== Proteome of hypoxic mouse pulmonary artery smooth muscle cells carrying a BMPR2 mutation (1 to 369 of 2218) ==

Smooth muscle cells from mouse pulmonary arteries were cultured under hypoxia and their proteins were identified by shotgun mass spectrometry. The cells carry a mutation in BMPR2, the bone morphogenetic protein receptor gene most often mutated in heritable pulmonary arterial hypertension. These are the control cells with intact PERK, the ER stress sensor kinase of the unfolded protein response.

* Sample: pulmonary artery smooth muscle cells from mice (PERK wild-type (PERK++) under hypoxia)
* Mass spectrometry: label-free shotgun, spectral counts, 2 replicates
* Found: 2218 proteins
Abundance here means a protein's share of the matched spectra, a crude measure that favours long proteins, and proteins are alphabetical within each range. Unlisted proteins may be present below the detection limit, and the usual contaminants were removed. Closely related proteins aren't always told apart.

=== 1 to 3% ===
Actg1 (Actin, cytoplasmic 2); Hspa5 (Endoplasmic reticulum chaperone BiP); Myh9 (Myosin-9); Vim (Vimentin).

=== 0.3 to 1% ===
Actn1 (Alpha-actinin-1); Ahnak (AHNAK nucleoprotein); Aldoa (Fructose-bisphosphate aldolase A); Anxa1 (Annexin A1); Anxa2 (Annexin A2); Anxa5 (Annexin A5); Anxa6 (Annexin A6); Atp1a1 (Sodium/potassium-transporting ATPase subunit alpha-1); Atp5f1a (ATP synthase F(1) complex subunit alpha, mitochondrial); Atp5f1b (ATP synthase F(1) complex catalytic subunit beta, mitochondrial); Calr (Calreticulin); Ckap4 (Cytoskeleton-associated protein 4); Cltc (Clathrin heavy chain 1); Dync1h1 (Cytoplasmic dynein 1 heavy chain 1); Eef1a1 (Elongation factor 1-alpha 1); Eef2 (Elongation factor 2); Eno1 (Alpha-enolase); Fasn (Fatty acid synthase); Flna (Filamin-A); Fn1 (Fibronectin); Gapdh (Glyceraldehyde-3-phosphate dehydrogenase); H2bc18 (Histone H2B type 2-B); H4c1 (Histone H4); Hsp90ab1 (Heat shock protein HSP 90-beta).
Hsp90b1 (Endoplasmin); Hspa8 (Heat shock cognate 71 kDa protein); Hspa9 (Stress-70 protein, mitochondrial); Hspd1 (60 kDa heat shock protein, mitochondrial); Itgb1 (Integrin beta-1); Lmna (Prelamin-A/C); Lrp1 (Prolow-density lipoprotein receptor-related protein 1); Mdh2 (Malate dehydrogenase, mitochondrial); Msn (Moesin); Myof (Myoferlin); P4hb (Protein disulfide-isomerase); Pdia3 (Protein disulfide-isomerase A3); Pgk1 (Phosphoglycerate kinase 1); Pkm (Pyruvate kinase PKM); Plec (Plectin); Prdx1 (Peroxiredoxin-1); Rps27a (Ubiquitin-ribosomal protein eS31 fusion protein); Rrbp1 (Ribosome-binding protein 1); Slc25a5 (ADP/ATP translocase 2); Sptan1 (Spectrin alpha chain, non-erythrocytic 1); Tln1 (Talin-1); Tuba1b (Tubulin alpha-1B chain); Tubb5 (Tubulin beta-5 chain); Vcp (Transitional endoplasmic reticulum ATPase).

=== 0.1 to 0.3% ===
Acaa1a (3-ketoacyl-CoA thiolase A, peroxisomal); Acaa2 (3-ketoacyl-CoA thiolase, mitochondrial); Acly (ATP-citrate synthase); Aco2 (Aconitate hydratase, mitochondrial); Acta2 (Actin, aortic smooth muscle); Actn4 (Alpha-actinin-4); Akr1b1 (Aldo-keto reductase family 1 member B1); Aldh2 (Aldehyde dehydrogenase, mitochondrial); Anxa3 (Annexin A3); Anxa4 (Annexin A4); Atp2a2 (Sarcoplasmic/endoplasmic reticulum calcium ATPase 2); Atp5pd (ATP synthase peripheral stalk subunit d, mitochondrial); Atp6v1a (V-type proton ATPase catalytic subunit A); Atp6v1b2 (V-type proton ATPase subunit B, brain isoform); Bgn (Biglycan); Bsg (Basigin); Cald1 (Caldesmon 1); Canx (Calnexin); Cap1 (Adenylyl cyclase-associated protein 1); Cat (Catalase); Cbr2 (Carbonyl reductase [NADPH] 2); Cct2 (T-complex protein 1 subunit beta); Cct3 (T-complex protein 1 subunit gamma); Cct4 (T-complex protein 1 subunit delta); Cct5 (T-complex protein 1 subunit epsilon); Cct6a (T-complex protein 1 subunit zeta); Cct7 (T-complex protein 1 subunit eta); Cct8 (T-complex protein 1 subunit theta).
Cfl1 (Cofilin-1); Col12a1 (Collagen alpha-1(XII) chain); Cox4i1 (Cytochrome c oxidase subunit 4 isoform 1, mitochondrial); Cs (Citrate synthase, mitochondrial); Ctsd (Cathepsin D); Ddx3x (ATP-dependent RNA helicase DDX3X); Dld (Dihydrolipoyl dehydrogenase, mitochondrial); Dpysl2 (Dihydropyrimidinase-related protein 2); Eef1g (Elongation factor 1-gamma); Eif4a1 (Eukaryotic initiation factor 4A-I); Ephx1 (Epoxide hydrolase 1); Eprs1 (Bifunctional glutamate/proline--tRNA ligase); Ero1a (ERO1-like protein alpha); Esd (S-formylglutathione hydrolase); Esyt1 (Extended synaptotagmin-1); Etfa (Electron transfer flavoprotein subunit alpha, mitochondrial); Fbln2 (Fibulin-2); Fbn1 (Fibrillin-1); Flnb (Filamin-B); Fmo2 (Dimethylaniline monooxygenase [N-oxide-forming] 2); Fth1 (Ferritin heavy chain); Ftl1 (Ferritin light chain 1); Ganab (Neutral alpha-glucosidase AB); Glud1 (Glutamate dehydrogenase 1, mitochondrial); Gnai2 (Guanine nucleotide-binding protein G(i) subunit alpha-2); Gnb2 (Guanine nucleotide-binding protein G(I)/G(S)/G(T) subunit beta-2); Got2 (Aspartate aminotransferase, mitochondrial); Gpi (Glucose-6-phosphate isomerase).
Grem1 (Gremlin-1); Gsn (Gelsolin); H1-2 (Histone H1.2); H2aj (Histone H2A.J); H2ax (Histone H2AX); H3c2 (Histone H3.2); H6pd (GDH/6PGL endoplasmic bifunctional protein); Hadha (Trifunctional enzyme subunit alpha, mitochondrial); Hadhb (Trifunctional enzyme subunit beta, mitochondrial); Hdlbp (Vigilin); Hk1 (Hexokinase-1); Hmox1 (Heme oxygenase 1); Hnrnpa2b1 (Heterogeneous nuclear ribonucleoproteins A2/B1); Hnrnpa3 (Heterogeneous nuclear ribonucleoprotein A3); Hnrnpk (Heterogeneous nuclear ribonucleoprotein K); Hnrnpl (Heterogeneous nuclear ribonucleoprotein L); Hnrnpm (Heterogeneous nuclear ribonucleoprotein M); Hnrnpu (Heterogeneous nuclear ribonucleoprotein U); Hsd17b4 (Peroxisomal multifunctional enzyme type 2); Hsp90aa1 (Heat shock protein HSP 90-alpha); Hspe1 (10 kDa heat shock protein, mitochondrial); Hspg2 (Basement membrane-specific heparan sulfate proteoglycan core protein); Hsph1 (Heat shock protein 105 kDa); Hyou1 (Hypoxia up-regulated protein 1); Idh1 (Isocitrate dehydrogenase [NADP] cytoplasmic); Immt (MICOS complex subunit Mic60); Iqgap1 (Ras GTPase-activating-like protein IQGAP1); Itga2 (Integrin alpha-2).
Krt18 (Keratin, type I cytoskeletal 18); Krt19 (Keratin, type I cytoskeletal 19); Krt7 (Keratin, type II cytoskeletal 7); Krt8 (Keratin, type II cytoskeletal 8); Ldha (L-lactate dehydrogenase A chain); Lgals1 (Galectin-1); Lmnb1 (Lamin-B1); Lonp1 (Lon protease homolog, mitochondrial); Maoa (Amine oxidase [flavin-containing] A); Mfge8 (Lactadherin); Myh10 (Myosin-10); Myh14 (Myosin-14); Myl6 (Myosin light polypeptide 6); Myo1c (Unconventional myosin-Ic); Npm1 (Nucleophosmin); Oat (Ornithine aminotransferase, mitochondrial); Ogdh (2-oxoglutarate dehydrogenase complex component E1); P4ha1 (Prolyl 4-hydroxylase subunit alpha-1); Pdcd6ip (Programmed cell death 6-interacting protein); Pdgfra (Platelet-derived growth factor receptor alpha); Pdia4 (Protein disulfide-isomerase A4); Pdia6 (Protein disulfide-isomerase A6); Pfn1 (Profilin-1); Pgam1 (Phosphoglycerate mutase 1); Phb1 (Prohibitin 1); Phb2 (Prohibitin-2); Plod2 (Procollagen-lysine,2-oxoglutarate 5-dioxygenase 2); Por (NADPH--cytochrome P450 reductase).
Ppia (Peptidyl-prolyl cis-trans isomerase A); Ppib (Peptidyl-prolyl cis-trans isomerase B); Prdx5 (Peroxiredoxin-5, mitochondrial); Ptbp1 (Polypyrimidine tract-binding protein 1); Ptgs1 (Prostaglandin G/H synthase 1); Rab1a (Ras-related protein Rab-1A); Rab7a (Ras-related protein Rab-7a); Rpl4 (Large ribosomal subunit protein uL4); Rpl5 (Large ribosomal subunit protein uL18); Rpl7 (Large ribosomal subunit protein uL30); Rpl7a (Large ribosomal subunit protein eL8); Rpn1 (Dolichyl-diphosphooligosaccharide--protein glycosyltransferase subunit 1); Rpn2 (Dolichyl-diphosphooligosaccharide--protein glycosyltransferase subunit 2); Rps3 (Small ribosomal subunit protein uS3); Rps7 (Small ribosomal subunit protein eS7); Rtn4 (Reticulon-4); Sdha (Succinate dehydrogenase [ubiquinone] flavoprotein subunit, mitochondrial); Selenbp1 (Methanethiol oxidase); Serpinh1 (Serpin H1); Shmt2 (Serine hydroxymethyltransferase, mitochondrial); Slc25a3 (Solute carrier family 25 member 3); Snd1 (Staphylococcal nuclease domain-containing protein 1); Sptbn1 (Spectrin beta chain, non-erythrocytic 1); Sqstm1 (Sequestosome-1); Stom (Stomatin); Tagln2 (Transgelin-2); Tcp1 (T-complex protein 1 subunit alpha); Thbs1 (Thrombospondin-1).
Tkt (Transketolase); Tnc (Tenascin); Tpi1 (Triosephosphate isomerase); Tpm1 (Tropomyosin alpha-1 chain); Tpm3-rs7 (Tropomyosin 3, related sequence 7); Tpm4 (Tropomyosin alpha-4 chain); Tufm (Elongation factor Tu, mitochondrial); Txndc5 (Thioredoxin domain-containing protein 5); Uba1 (Ubiquitin-like modifier-activating enzyme 1); Uggt1 (UDP-glucose:glycoprotein glucosyltransferase 1); Uqcrc2 (Cytochrome b-c1 complex subunit 2, mitochondrial); Vapa (Vesicle-associated membrane protein-associated protein A); Vat1 (Synaptic vesicle membrane protein VAT-1 homolog); Vdac1 (Non-selective voltage-gated ion channel VDAC1); Vdac2 (Non-selective voltage-gated ion channel VDAC2); Ywhaz (14-3-3 protein zeta/delta).

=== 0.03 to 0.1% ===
Aars1 (Alanine--tRNA ligase, cytoplasmic); Acadl (Long-chain specific acyl-CoA dehydrogenase, mitochondrial); Acadvl (Very long-chain specific acyl-CoA dehydrogenase, mitochondrial); Acsl4 (Long-chain-fatty-acid--CoA ligase 4); Acta1 (Actin, alpha skeletal muscle); Actr3 (Actin-related protein 3); Aifm1 (Apoptosis-inducing factor 1, mitochondrial); Akr1a1 (Aldo-keto reductase family 1 member A1); Alcam (CD166 antigen); Anxa7 (Annexin A7); App (Amyloid-beta precursor protein); Arhgdia (Rho GDP-dissociation inhibitor 1); Asah1 (Acid ceramidase); Asph (Aspartyl/asparaginyl beta-hydroxylase); Atp5f1c (ATP synthase F(1) complex subunit gamma, mitochondrial); Atp5pb (ATP synthase peripheral stalk subunit b, mitochondrial); Atp5po (ATP synthase peripheral stalk subunit OSCP, mitochondrial); Atp6v0a1 (V-type proton ATPase 116 kDa subunit a 1); Basp1 (Brain acid soluble protein 1); Bcap31 (B-cell receptor-associated protein 31); Cdc42 (Cell division control protein 42 homolog); Clic1 (Chloride intracellular channel protein 1); Clu (Clusterin); Col1a1 (Collagen alpha-1(I) chain); Copa (Coatomer subunit alpha); Copg1 (Coatomer subunit gamma-1); Coro1c (Coronin-1C).
Cox5a (Cytochrome c oxidase subunit 5A, mitochondrial); Ctnna1 (Catenin alpha-1); Ctsb (Cathepsin B); Cyb5b (Cytochrome b5 type B); Cyb5r3 (NADH-cytochrome b5 reductase 3); Des (Desmin); Dhx9 (ATP-dependent RNA helicase A); Ehd1 (EH domain-containing protein 1); Erp29 (Endoplasmic reticulum resident protein 29); Etfb (Electron transfer flavoprotein subunit beta); Fam162a (Protein FAM162A); Fermt2 (Fermitin family homolog 2); Fh (Fumarate hydratase, mitochondrial); Fhl1 (Four and a half LIM domains protein 1); G6pdx (Glucose-6-phosphate 1-dehydrogenase X); Gaa (Lysosomal alpha-glucosidase); Gdi2 (Rab GDP dissociation inhibitor beta); Gnb1 (Guanine nucleotide-binding protein G(I)/G(S)/G(T) subunit beta-1); Gpnmb (Transmembrane glycoprotein NMB); Grn (Progranulin); Gstm1 (Glutathione S-transferase Mu 1); Gstp1 (Glutathione S-transferase P 1); H1-4 (Histone H1.4); H3-3a (Histone H3.3); Hist2h2aa1 (Histone H2A type 2-A); Hk2 (Hexokinase-2); Hmgb1 (High mobility group protein B1).
Hnrnpa1 (Heterogeneous nuclear ribonucleoprotein A1); Hnrnph1 (Heterogeneous nuclear ribonucleoprotein H); Hsd11b1 (11-beta-hydroxysteroid dehydrogenase 1); Hsd17b10 (3-hydroxyacyl-CoA dehydrogenase type-2); Hsd17b12 (Very-long-chain 3-oxoacyl-CoA reductase); Hspa4 (Heat shock 70 kDa protein 4); Icam1 (Intercellular adhesion molecule 1); Idh2 (Isocitrate dehydrogenase [NADP], mitochondrial); Ifitm3 (Interferon-induced transmembrane protein 3); Ikbip (Inhibitor of nuclear factor kappa-B kinase-interacting protein); Itga5 (Integrin alpha-5); Itgav (Integrin alpha-V); Khsrp (Far upstream element-binding protein 2); Kpnb1 (Importin subunit beta-1); Lamb1 (Laminin subunit beta-1); Lamp2 (Lysosome-associated membrane glycoprotein 2); Lcp1 (Plastin-2); Ldlr (Low-density lipoprotein receptor); Lgals3 (Galectin-3); Lman1 (Protein ERGIC-53); Lrpap1 (Alpha-2-macroglobulin receptor-associated protein); Lrrc59 (Leucine-rich repeat-containing protein 59); Macroh2a1 (Core histone macro-H2A.1); Matr3 (Matrin-3); Mtch2 (Mitochondrial carrier homolog 2); Mtco2 (Cytochrome c oxidase subunit 2); Mthfd1l (Monofunctional C1-tetrahydrofolate synthase, mitochondrial).
Mvp (Major vault protein); Ncl (Nucleolin); Ndufs1 (NADH-ubiquinone oxidoreductase 75 kDa subunit, mitochondrial); Nme2 (Nucleoside diphosphate kinase B); Nono (Non-POU domain-containing octamer-binding protein); Nop56 (Nucleolar protein 56); Nsdhl (Sterol-4-alpha-carboxylate 3-dehydrogenase, decarboxylating); Nucb1 (Nucleobindin-1); Oxct1 (Succinyl-CoA:3-ketoacid coenzyme A transferase 1, mitochondrial); P3h1 (Prolyl 3-hydroxylase 1); P4ha2 (Prolyl 4-hydroxylase subunit alpha-2); Pabpc1 (Polyadenylate-binding protein 1); Pc (Pyruvate carboxylase, mitochondrial); Pcbp1 (Poly(rC)-binding protein 1); Pck2 (Phosphoenolpyruvate carboxykinase [GTP], mitochondrial); Pcyox1 (Prenylcysteine oxidase 1); Pdgfrb (Platelet-derived growth factor receptor beta); Pdhb (Pyruvate dehydrogenase E1 component subunit beta, mitochondrial); Pfkl (ATP-dependent 6-phosphofructokinase, liver type); Pgd (6-phosphogluconate dehydrogenase, decarboxylating); Pld3 (5'-3' exonuclease PLD3); Plod1 (Procollagen-lysine,2-oxoglutarate 5-dioxygenase 1); Plod3 (Multifunctional procollagen lysine hydroxylase and glycosyltransferase LH3); Plpp3 (Phospholipid phosphatase 3); Plxnb2 (Plexin-B2); Prdx2 (Peroxiredoxin-2); Prdx6 (Peroxiredoxin-6).
Prkcsh (Glucosidase 2 subunit beta); Psap (Prosaposin); Ptgis (Prostacyclin synthase); Rab2a (Ras-related protein Rab-2A); Rac1 (Ras-related C3 botulinum toxin substrate 1); Rack1 (Small ribosomal subunit protein RACK1); Rap1b (Ras-related protein Rap-1b); Rnh1 (Ribonuclease inhibitor); Rpl10 (Large ribosomal subunit protein uL16); Rpl11 (Large ribosomal subunit protein uL5); Rpl13 (Large ribosomal subunit protein eL13); Rpl14 (Large ribosomal subunit protein eL14); Rpl22 (Large ribosomal subunit protein eL22); Rpl3 (Large ribosomal subunit protein uL3); Rpl6 (Large ribosomal subunit protein eL6); Rpl8 (Large ribosomal subunit protein uL2); Rplp2 (Large ribosomal subunit protein P2); Rps12 (Small ribosomal subunit protein eS12); Rps13 (Small ribosomal subunit protein uS15); Rps16 (Small ribosomal subunit protein uS9); Rps18 (Small ribosomal subunit protein uS13); Rps19 (Small ribosomal subunit protein eS19); Rps2 (Small ribosomal subunit protein uS5); Rps3a (Small ribosomal subunit protein eS1); Rps6 (Small ribosomal subunit protein eS6); Rps8 (Small ribosomal subunit protein eS8); Rps9 (Small ribosomal subunit protein uS4).
Rpsa (Small ribosomal subunit protein uS2); S100a11 (Protein S100-A11); Scarb2 (Lysosome membrane protein 2); Scp2 (Sterol carrier protein 2); Sec22b (Vesicle-trafficking protein SEC22b); Serpinb6 (Serpin B6); Sfpq (Splicing factor, proline- and glutamine-rich); Sgpl1 (Sphingosine-1-phosphate lyase 1); Slc25a4 (ADP/ATP translocase 1); Slit3 (Slit homolog 3 protein); Sod2 (Superoxide dismutase [Mn], mitochondrial); Sqor (Sulfide:quinone oxidoreductase, mitochondrial); Tardbp (TAR DNA-binding protein 43); Tgm2 (Protein-glutamine gamma-glutamyltransferase 2); Tmed10 (Transmembrane emp24 domain-containing protein 10); Tmem176b (Transmembrane protein 176B); Tmem43 (Transmembrane protein 43); Trim28 (Transcription intermediary factor 1-beta); Tubb4b (Tubulin beta-4B chain); Ugt1a7 (UDP-glucuronosyltransferase 1A7); Uqcrc1 (Cytochrome b-c1 complex subunit 1, mitochondrial); Vapb (Vesicle-associated membrane protein-associated protein B); Vcl (Vinculin); Wdr1 (WD repeat-containing protein 1); Ywhae (14-3-3 protein epsilon); Ywhag (14-3-3 protein gamma).

Cytoskeletal and contractile-network proteins lead the list, including cytoplasmic actin, non-muscle myosin-9, vimentin and filamin-A, alongside fibronectin, which fits cultured mesenchymal cells. ER chaperones and folding enzymes such as BiP, endoplasmin, protein disulfide-isomerase and calreticulin also rank high, as expected for cells that secrete a lot of matrix.